== Uncharacterized protein (VTI1B), Gallus gallus [E1BUX5] ==

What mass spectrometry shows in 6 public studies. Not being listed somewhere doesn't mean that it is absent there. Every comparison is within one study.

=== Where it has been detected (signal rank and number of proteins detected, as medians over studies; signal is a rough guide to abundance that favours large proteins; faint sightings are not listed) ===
* brain | #1800 of 6300 (1 study)
* DT40 cells | #2500 of 5100 (2 studies, 2400 to 2700)
* chondrogenic micromass culture | #3000 of 5900 (1 study)
* liver | #3300 of 5300 (1 study)
* midbrain | #3400 of 5800 (1 study)

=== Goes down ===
* day 6 vs day 1 of chondrogenic culture — chondrogenic micromass cultures from chicken embryonic limb bud chondroprogenitor cells — 3.1× (n=3)

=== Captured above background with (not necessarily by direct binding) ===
* anti-GFP pull-down of PCM1-GFP vs IgG control pull-down, in STIL knockout cells — pull-downs of centriolar satellites from sucrose gradient fractions of chicken STIL knockout DT40 cells expressing PCM1-GFP — quantified only in anti-GFP PCM1 (n=4)
* anti-GFP pull-down of PCM1-GFP vs IgG control pull-down, in CEP152 knockout cells — pull-downs of centriolar satellites from sucrose gradient fractions of chicken CEP152 knockout DT40 cells expressing PCM1-GFP — quantified only in anti-GFP PCM1 (n=3)